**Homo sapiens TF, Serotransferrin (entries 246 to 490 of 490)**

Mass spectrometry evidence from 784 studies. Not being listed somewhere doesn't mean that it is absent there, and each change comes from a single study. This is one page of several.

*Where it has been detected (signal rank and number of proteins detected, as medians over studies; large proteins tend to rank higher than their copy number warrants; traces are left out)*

  inner foreskin [no. 180 of 580 (1 study)]
  feces [no. 180 of 610 (1 study)]
  esophageal epithelium [no. 370 of 2500 (1 study)]
  olfactory bulb [no. 410 of 3000 (2 studies, 320 to 500)]
  hepatocyte spheroids [no. 420 of 3100 (2 studies, 340 to 500)]
  cardiac organoids [no. 490 of 3900 (1 study)]
  ileal surface epithelium [no. 260 of 1100 (1 study)]
  Purkinje cells [no. 480 of 3400 (1 study)]
  gastric tumor tissue [no. 320 of 1500 (1 study)]
  blood neutrophils [no. 490 of 3500 (10 studies, middle half 310 to 640)]
  leukocytes [no. 250 of 880 (1 study)]
  subplate [no. 250 of 830 (1 study)]
  Ewing sarcoma xenograft tumors (Homo sapiens with Mus musculus) [no. 650 of 5600 (1 study)]
  melanoma tumor [no. 460 of 2700 (1 study)]
  sweat [no. 270 of 920 (2 studies)]
  HepaRG cells [no. 410 of 2100 (2 studies, 370 to 450)]
  adipose tissue mast cells [no. 490 of 3000 (1 study)]
  colon goblet cells [no. 740 of 6800 (1 study)]
  parietal cortex [no. 550 of 3700 (1 study)]
  striatum [no. 260 of 840 (1 study)]
  prefrontal cortex [no. 370 of 1600 (3 studies, 370 to 620)]
  skin mast cells [no. 520 of 2900 (1 study)]
  epidermis [no. 390 of 1600 (2 studies, 71 to 710)]
  feces (microbial community with Homo sapiens) [no. 390 of 1600 (1 study)]
  intracranial artery [no. 210 of 420 (1 study)]
  pancreatic islets [no. 770 of 5200 (2 studies, 60 to 1500)]
  testis [no. 670 of 3900 (2 studies, 100 to 1200)]
  intervertebral disc (Homo sapiens with Mycobacterium tuberculosis) [no. 400 of 1400 (1 study)]
  lens [no. 360 of 980 (1 study)]
  sensorimotor cortex [no. 660 of 3200 (1 study)]
  peripheral blood mononuclear cells [no. 930 of 6300 (3 studies, 920 to 1900)]
  neutrophils [no. 660 of 3100 (4 studies, 340 to 760)]
  jejunal enteroids [no. 1000 of 6700 (1 study)]
  prostate tumor xenograft [no. 490 of 1500 (1 study)]
  dentate gyrus [no. 900 of 4900 (1 study)]
  cartilage [no. 320 of 620 (1 study)]
  umbilical artery [no. 290 of 500 (1 study)]
  intestine [no. 680 of 2400 (2 studies, 34 to 1300)]
  amygdala [no. 590 of 1700 (1 study)]
  mobilized peripheral blood CD34+ cells [no. 1300 of 8300 (1 study)]
  middle temporal gyrus [no. 870 of 3200 (1 study)]
  exocrine pancreas [no. 1300 of 6700 (1 study)]
  bone marrow plasma cells [no. 1100 of 4900 (2 studies, 520 to 1700)]
  small intestine epithelium [no. 490 of 890 (1 study)]
  sperm [no. 860 of 2100 (5 studies, 280 to 2100)]
  naive T cells [no. 1600 of 5400 (1 study)]
  low-density neutrophils [no. 1300 of 3200 (1 study)]
  duodenum [no. 900 of 1500 (1 study)]
  acute myeloid leukemia cells [no. 1600 of 4300 (1 study)]
  temporal cortex [no. 2000 of 4800 (2 studies, 1700 to 2200)]
  peripheral blood leukocytes [no. 1900 of 4100 (1 study)]
  jejunal enterocytes [no. 2400 of 6200 (1 study)]
  mesenchymal stem cells [no. 2600 of 7500 (1 study)]
  skin tumor [no. 2600 of 6500 (1 study)]
  leukemic stem/progenitor cells [no. 3100 of 7800 (1 study)]
  peripheral blood leukemia cells [no. 2700 of 5600 (3 studies, 2600 to 3200)]
  Huh7 cells (Homo sapiens with Severe acute respiratory syndrome coronavirus 2) [no. 2400 of 4200 (1 study)]
  peripheral blood AML blasts [no. 2800 of 5500 (1 study)]
  CD4+CCR6+ T cells [no. 2700 of 5000 (1 study)]
  CD34+ hematopoietic stem/progenitor cells [no. 4200 of 7000 (1 study)]

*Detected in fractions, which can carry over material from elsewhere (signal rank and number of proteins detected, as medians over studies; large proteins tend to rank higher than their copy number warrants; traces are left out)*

  bronchoalveolar lavage fluid, depleted of abundant proteins [no. 4 of 1200 (2 studies, 2 to 7)]
  blood serum, pH 7 aqueous phase fraction [no. 2 of 170 (1 study)]
  skin, cellular extract [no. 6 of 1500 (1 study)]
  cerebrospinal fluid, extracellular vesicles [no. 6 of 1300 (1 study)]
  platelet-rich fibrin bioink secretome, secretome [no. 2 of 130 (1 study)]
  blood serum, pH 3 aqueous phase fraction [no. 2 of 130 (1 study)]
  dermis, salt-extractable matrix [no. 5 of 640 (1 study)]
  kidney machine perfusate, depleted of abundant proteins [no. 5 of 600 (1 study)]
  retina, lysis buffer extract [no. 14 of 4400 (1 study)]
  platelets, secretome [no. 10 of 1900 (1 study)]
  leukocyte- and platelet-rich fibrin, culture medium [no. 7 of 900 (1 study)]
  gastric mucus, mucus [no. 10 of 970 (1 study)]
  metastatic melanoma tissue, extracellular vesicles [no. 27 of 6000 (1 study)]
  lung, soluble fraction [no. 18 of 2300 (1 study)]
  retina, RIPA buffer extract [no. 33 of 4600 (1 study)]
  aqueous humor, depleted of abundant proteins [no. 13 of 530 (1 study)]
  hemodialysis filter membrane eluate, eluate [no. 19 of 1000 (1 study)]
  blood serum, pH 3 detergent phase fraction [no. 7 of 140 (1 study)]
  platelet releasate, secreted proteins [no. 9 of 170 (1 study)]
  aorta, whole extract [no. 26 of 1200 (1 study)]
  blood plasma, extracellular vesicles [no. 21 of 740 (15 studies, middle half 14 to 60)]
  liver, microsomes [no. 54 of 3800 (1 study)]
  aortic valve, core matrisome extract [no. 24 of 740 (1 study)]
  ascites, soluble fraction [no. 18 of 380 (1 study)]
  blood plasma, extracellular vesicles (Homo sapiens with Leishmania infantum) [no. 17 of 300 (1 study)]
  amniotic fluid, extracellular vesicles [no. 58 of 3400 (3 studies, 30 to 290)]
  urine, extracellular vesicles [no. 31 of 800 (7 studies, 8 to 560)]
  blood serum, extracellular vesicles [no. 28 of 580 (2 studies, 20 to 35)]
  cerebrospinal fluid, bead-enriched fraction [no. 36 of 880 (1 study)]
  breast adipose tissue, extracellular vesicles [no. 58 of 2300 (1 study)]
  ascites, extracellular vesicles [no. 50 of 1600 (2 studies, 38 to 62)]
  blood plasma, perchloric acid-soluble fraction [no. 33 of 660 (1 study)]
  atherosclerotic plaque, culture medium [no. 29 of 470 (1 study)]
  placenta, culture medium [no. 26 of 360 (1 study)]
  fetal cortex cerebroids, cellular CHAPS-soluble fraction [no. 72 of 2700 (1 study)]
  cerebrospinal fluid, depleted of abundant proteins [no. 38 of 750 (3 studies, 1 to 140)]
  blood serum, depleted of abundant proteins [no. 28 of 400 (17 studies, middle half 9 to 40)]
  bone marrow, extracellular vesicles [no. 43 of 950 (1 study)]
  Achilles tendon, fascicles [no. 11 of 59 (1 study)]
  anterior tibialis tendon, fascicles [no. 13 of 78 (1 study)]
  carotid atherosclerotic plaque, extracellular vesicles [no. 48 of 980 (2 studies, 32 to 65)]
  urine, light chain extract [no. 20 of 160 (1 study)]
  blood serum, pH 7 detergent phase fraction [no. 21 of 170 (1 study)]
  blood serum, extracellular vesicles (Homo sapiens with Mycobacterium tuberculosis) [no. 32 of 390 (1 study)]
  wound fluid, peptides below 30 kDa [no. 18 of 110 (1 study)]
  appendix, lysosome-enriched fraction [no. 80 of 2100 (1 study)]
  white matter, extracellular vesicles [no. 100 of 3500 (1 study)]
  pericardial fluid, depleted of abundant proteins [no. 35 of 380 (1 study)]
  ascites, depleted of abundant proteins [no. 37 of 420 (1 study)]
  wound fluid, peptide fraction (<30 kDa filtrate) [no. 55 of 840 (1 study)]
  breast milk, milk serum [no. 27 of 200 (1 study)]
  blood plasma, HDL [no. 27 of 200 (1 study)]
  Achilles tendon, interfascicular matrix [no. 19 of 95 (1 study)]
  spinal cord, synaptoneurosomes [no. 140 of 5500 (1 study)]
  blood plasma, depleted of abundant proteins [no. 51 of 550 (35 studies, middle half 26 to 76)]
  blood plasma, extracellular vesicles (Homo sapiens with Mycobacterium tuberculosis) [no. 26 of 140 (1 study)]
  liver, low-speed pellet [no. 130 of 3600 (1 study)]
  wastewater, soluble fraction (Homo sapiens with Sus scrofa with Gallus gallus with Bos taurus with Rattus norvegicus with Mus musculus) [no. 56 of 620 (1 study)]
  primary hepatocytes, culture medium [no. 72 of 870 (1 study)]
  liver, RIPA-soluble fraction [no. 120 of 2200 (1 study)]
  saliva, extracellular vesicles [no. 80 of 900 (2 studies, 79 to 80)]
  blood serum, pH 11 aqueous phase fraction [no. 36 of 180 (1 study)]
  salivary pellicle, 3-min pellicle [no. 55 of 350 (1 study)]
  anterior tibialis tendon, interfascicular matrix [no. 31 of 110 (1 study)]
  brain, sarkosyl-insoluble fraction [no. 150 of 2500 (1 study)]
  blood plasma, extracellular vesicles (Mus musculus with Homo sapiens with Plasmodium vivax) [no. 47 of 250 (1 study)]
  aorta, heparin cation exchange peak [no. 130 of 1900 (1 study)]
  salivary pellicle, pellicle [no. 63 of 450 (1 study)]
  hippocampus, lysis buffer extract [no. 200 of 4300 (1 study)]
  aortic valve, extracellular vesicles [no. 94 of 900 (1 study)]
  skin, amyloid fibril extract [no. 140 of 1900 (1 study)]
  frontal cortex, aggregate-depleted supernatant [no. 120 of 1500 (1 study)]
  retina, extracellular vesicles [no. 120 of 1300 (1 study)]
  Brodmann area 39 cortex, sarkosyl-insoluble fraction [no. 120 of 1200 (1 study)]
  retinal pigment epithelium, mitochondria-enriched fraction [no. 220 of 4100 (1 study)]
  adipocytes, extracellular vesicles [no. 110 of 920 (1 study)]
  angular gyrus, sarkosyl-insoluble fraction [no. 320 of 7500 (1 study)]
  stomach, ultrafiltrate below 10 kDa [no. 150 of 1700 (1 study)]
  plasma cells, cell surface [no. 220 of 3500 (1 study)]
  cerebral cortex, synaptoneurosomes [no. 280 of 5400 (1 study)]
  aorta, anion exchange late peak [no. 150 of 1200 (1 study)]
  hippocampus, RIPA buffer extract [no. 280 of 4200 (1 study)]
  frontal cortex, high-speed pellet [no. 150 of 1100 (1 study)]
  aorta, anion exchange early peak [no. 160 of 1200 (1 study)]
  palmar fascia, decellularized extracellular matrix [no. 110 of 430 (1 study)]
  liver, S9 fraction [no. 150 of 850 (1 study)]
  lung, insoluble fraction [no. 200 of 1400 (1 study)]
  cerebral cortex, microvessels [no. 410 of 6100 (1 study)]
  liver, RIPA-insoluble fraction [no. 220 of 1600 (1 study)]
  skin, soluble ECM extract [no. 150 of 700 (1 study)]
  liver, mitochondria [no. 130 of 520 (1 study)]
  neutrophils, cytosol [no. 130 of 450 (1 study)]
  fetal cortex cerebroids, soluble ECM fraction [no. 350 of 2800 (1 study)]
  prefrontal cortex, large extracellular vesicles [no. 220 of 1100 (1 study)]
  spinal cord, insoluble fraction [no. 210 of 690 (1 study)]
  brain white matter, myelin [no. 560 of 4600 (1 study)]
  fetal cortex cerebroids, insoluble extracellular matrix fraction [no. 520 of 2500 (1 study)]
  angular gyrus, Sarkosyl-soluble fraction [no. 690 of 4000 (1 study)]

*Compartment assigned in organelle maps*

  endoplasmic reticulum (UniProt gives secreted) [SGBS adipocytes]
  cytosol (UniProt gives secreted) [SGBS preadipocytes]
  endoplasmic reticulum/sarcoplasmic reticulum (UniProt gives secreted) [iPSC-CMs]

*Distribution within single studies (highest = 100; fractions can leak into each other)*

  hepatocytes 100, Kupffer cells 6
  white adipose tissue 100, adipocytes 15, stromal vascular fraction 12
  fractions of blood plasma: whole 100, extracellular vesicles 74, depleted of abundant proteins 2
  gastric tumor stroma 100, gastric tumor tissue immune cells 42, gastric tumor tissue 26
  dermal interstitial fluid 100, blood plasma 73, red blood cells 2
  fractions of aorta: whole extract 100, anion exchange early peak 8, anion exchange late peak 8
  fractions of aorta: whole extract 100, heparin cation exchange peak 8, anion exchange late peak 5

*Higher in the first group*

  term vs second trimester gestation, in extracellular vesicles isolated from human amniotic fluid: 4.1x (n=6)
  MIS-C fully recovered vs MIS-C acute stage, in blood plasma of children: 1.8x (n=8)
  Barrett's esophagus vs normal esophagus, in esophageal biopsies from humans: 2.7x (n=5)
  non-peripartum cardiomyopathy vs healthy donors, in left ventricular myocardium of adult women: 2x (n=4)
  serum-free substitute vs fetal bovine serum at seeding, 2 weeks culture, in 3D spheroids of primary human hepatocytes: 2.2x (n=4)
  serum-free substitute vs fetal bovine serum at seeding, 3 weeks culture, in 3D spheroids of primary human hepatocytes: 2.4x (n=4)
  Crohn's disease vs healthy control, in intestinal biopsies (ileum or colon) from newly diagnosed, treatment-naive patients and healthy controls: 1.7x (n=67)
  HFrEF with right ventricular dysfunction vs non-failing donor hearts, in left ventricular myocardium of human hearts: 2x (n=10)
  pancreatic ductal adenocarcinoma vs normal, in formalin-fixed paraffin-embedded pancreas tissue from people: 2.7x (n=9)
  blood frozen at -80 °C for 21 days vs fresh, ghosts, in hemoglobin-depleted erythrocyte ghosts from human donor blood: 3.2x (n=3)
  HFrEF with right ventricular dysfunction vs non-failing donor hearts, in right ventricular myocardium of human hearts: 1.9x (n=10)
  0.22 um filtration vs non-processed, in stimulated whole saliva pooled from healthy adult volunteers: 5.4x (n=3)
  0.45 um filtration vs non-processed, in stimulated whole saliva pooled from healthy adult volunteers: 5.9x (n=3)
  pasteurization (65 C, 30 min) vs non-processed, in stimulated whole saliva pooled from healthy adult volunteers: 3.7x (n=3)
  primary ciliary dyskinesia vs cystic fibrosis before therapy, in sputum of adults and adolescents: 2x (n=29)
  ELX/TEZ/IVA treatment vs baseline before treatment, in sputum of people with cystic fibrosis: 1.9x (n=23)
  Sjögren's syndrome dry eye vs healthy subjects, in tear fluid collected on Schirmer strips from human adults: 7.4x (n=6)
  early-onset Alzheimer's disease vs age-matched cognitively unimpaired younger controls, in post-mortem middle temporal lobe grey matter from human donors: 1.8x (n=11)
  CKD stage 3 vs healthy controls, in urine of adult people: 18x (n=6)
  CKD stage 5 vs healthy controls, in urine of adult people: 15x (n=6)
  recipients 4 weeks after transplantation vs donors before transplantation, in urine of people in living kidney transplantation: 3.7x (n=23)
  reconditioning with whole blood vs decellularized, in tissue-engineered human veins: 6x (n=15)
  severe obesity vs non-obese controls, in visceral abdominal adipose tissue of adults: 1.6x (n=16)

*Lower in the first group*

  adrenocortical tumour vs normal adrenal tissue, in adrenal gland tissue from children: 1.9x (n=32)
  Crohn's disease affected area vs control, in ascending colon biopsies from pediatric patients: 1.6x (n=32)
  MIS-C acute stage vs febrile viral infection, in blood plasma of children: 1.6x (n=16)
  7 days storage vs immediate processing, citrate tube, in large extracellular vesicles isolated from blood plasma of healthy adults: 11x (n=3)
  severe vs mild COVID-19, in extracellular vesicles isolated from human blood plasma: 1.6x (n=8)
  COVID-19 patients vs healthy controls, in high-abundance-protein-depleted serum from adult humans: 1.4x (n=7)
  activated TB vs controls, in serum extracellular vesicles from healthy adult volunteers in a TB risk study: 1.6x (n=16)
  tuberculosis at diagnosis vs controls, in extracellular vesicles isolated from human serum: 1.6x (n=16)
  ARDS vs healthy controls, in serum from human adults: 1.8x (n=5)
  triple-negative breast tumor vs matched adjacent non-tumor tissue, in surgically resected breast tissue from patients with triple-negative breast cancer: 3.5x (n=9)
  1% blood spike-in vs no blood, in cerebrospinal fluid from human donors: 2.7x (n=4)
  primary colorectal cancer tumour vs normal colon tissue, in formalin-fixed paraffin-embedded tissue from colorectal cancer patients: 1.9x (n=16)
  primary colorectal carcinoma vs normal adjacent mucosa, in colon tissue of patients with metastatic colorectal cancer: 3.2x (n=4)
  colorectal cancer tumor vs adjacent normal tissue, in colon tissue from colorectal cancer patients: 1.7x (n=45)
  colorectal adenocarcinoma vs matched benign colonic mucosa, in colorectal adenocarcinoma tissue of colorectal cancer patients vs colonic mucosa of colorectal cancer patients: 2x (n=15)
  normal human serum vs heat-inactivated human serum, in purified Chlamydia trachomatis L2 elementary bodies after incubation with human serum: 5.1x (n=3)
  low-dose deoxynivalenol vs DMSO vehicle, in differentiated human HepaRG hepatocyte-like cells: 21x (n=4)
  middle-dose deoxynivalenol vs DMSO vehicle, in differentiated human HepaRG hepatocyte-like cells: 24x (n=4)
  high-dose deoxynivalenol vs DMSO vehicle, in differentiated human HepaRG hepatocyte-like cells: 18x (n=4)
  basal-out suspension culture vs Matrigel culture, both in differentiation medium for 6 days, in human jejunal enteroids derived from adult stem cells: 1.6x (n=4)
  polyomavirus BK nephropathy vs stable graft function control, in formalin-fixed paraffin-embedded kidney transplant biopsies from patients: 2.2x (n=5, technical repeats)
  severe alcohol-related hepatitis vs healthy liver, in RIPA-soluble protein fraction of human liver tissue: 2.6x (n=11)
  severe alcohol-related hepatitis vs alcohol-related cirrhosis, in RIPA-soluble protein fraction of human liver tissue: 2.3x (n=12)
  severe alcohol-related hepatitis vs healthy liver, in RIPA-insoluble protein fraction of human liver tissue: 4.5x (n=11)
  severe alcohol-related hepatitis vs alcohol-related cirrhosis, in RIPA-insoluble protein fraction of human liver tissue: 2.9x (n=11)
  free fatty acids vs normal medium, in 3D primary human hepatocyte liver spheroids: 1.6x (n=6)
  lung adenocarcinoma vs matched adjacent normal lung, in surgically resected lung tissue from lung adenocarcinoma patients: 2.4x (n=22)
  lung tumor vs normal tumor-adjacent tissue, in lung tissue of non-small cell lung cancer patients: 1.7x (n=25)
  formalin-fixed paraffin-embedded vs fresh frozen preservation, in WHO grade I meningioma tumour tissue from patients: 3.3x (n=8)
  psoriatic lesional skin vs healthy skin, in skin biopsies of human volunteers and psoriasis patients: 2.2x (n=5)
  2 days after wounding vs 1 day after wounding, in full-thickness skin biopsies from leg wounds of healthy older adults: 1.6x (n=14)
  7 days after wounding vs 1 day after wounding, in full-thickness skin biopsies from leg wounds of healthy older adults: 1.5x (n=14)
  abrocitinib 4 weeks vs before treatment, lesional skin, in skin tape strips from adults with moderate-to-severe atopic dermatitis, abrocitinib arm: 2.7x (n=11)

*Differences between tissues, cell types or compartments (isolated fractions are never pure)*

  adipocyte-fraction EVs vs stromal vascular fraction EVs, in Homo sapiens extracellular vesicles: 11x higher (n=11)
  anion exchange late peak vs protein extract, in guanidine-HCl extracts of thoracic aortic aneurysm tissue from patients: 12x lower (n=3)
  anion exchange early peak vs protein extract, in guanidine-HCl extracts of thoracic aortic aneurysm tissue from patients: 11x lower (n=3)
  heparin cation exchange peak vs protein extract, in guanidine-HCl extracts of thoracic aortic aneurysm tissue from patients: 12x lower (n=4)
  EV-rich SEC fraction vs bulk protein SEC fraction, in Homo sapiens ascites: 14x lower (n=12)
  density fraction 4 (endo-lysosomal-enriched EVs) vs fraction 1 (plasma membrane-enriched EVs), in extracellular vesicles isolated by density gradient from postmortem brain tissue of individuals with Alzheimer's disease: 1.6x lower (n=8)
  density fraction 8 vs fraction 1, in extracellular vesicles isolated by density gradient from postmortem brain tissue of individuals with Alzheimer's disease: 2.2x lower (n=5)
  immune-enriched vs tumor-enriched cellular neighborhood, in archival FFPE triple-negative breast cancer tissue, laser-microdissected cellular neighborhoods: 4.1x higher (n=4)
  extracellular vesicles vs input CSF, in Homo sapiens cerebrospinal fluid: 2.5x lower (n=2, technical repeats)
  fibroblastic foci vs IPF alveoli, in laser-capture microdissected formalin-fixed lung tissue from humans: 2x higher (n=12)
  tumor cell regions vs cancer-associated fibroblast regions, in Homo sapiens: 3.9x lower (n=3)
  hepatic stellate cells vs hepatocytes, in Homo sapiens: quantified only in Hepatocytes (n=3)
  liver sinusoidal endothelial cells vs hepatocytes, in Homo sapiens: quantified only in Hepatocytes (n=3)
  low-density vs normal-density neutrophils, both after surgery, in Homo sapiens: 7x lower (n=4)
  stroma vs tumor epithelium, in Homo sapiens: 6.9x higher (n=15)
  red blood cells vs dermal interstitial fluid, in Homo sapiens: 120x lower (n=5)
  tumor cell compartment vs stroma compartment, primary tumor, in Homo sapiens: 3.7x lower (n=12)
  whole adipose tissue vs stromal vascular fraction, in Homo sapiens: 7.1x higher (n=7)
  white matter vs cortex in control brain, in laser-microdissected formalin-fixed post-mortem human brain tissue: 4.4x higher (n=3)

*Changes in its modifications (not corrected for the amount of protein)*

  K299 ubiquitylation (GlyGly on lysine) (P02787): atrial fibrillation vs sinus rhythm, in left atrial appendage tissue of patients undergoing cardiac valve surgery: 1.8x higher (n=3)
  Y536 phosphorylation (P02787): pancreatic tumor vs non-tumor tissue, in human pancreatic tissue: 2.6x higher (n=15)